# Chlorocebus sabaeus TBL2, Transducin beta like 2

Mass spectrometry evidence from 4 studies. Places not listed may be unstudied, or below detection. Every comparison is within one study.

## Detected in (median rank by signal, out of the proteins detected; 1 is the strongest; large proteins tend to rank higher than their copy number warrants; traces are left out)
- COS-7 cells — rank 1200 of 7900 (1 study)
- Vero E6 cells (Chlorocebus sabaeus with Severe acute respiratory syndrome coronavirus 2) — rank 1300 of 4400 (3 studies, 830 to 2500)
- Vero E6 cells — rank 2000 of 5100 (2 studies, 1600 to 2500)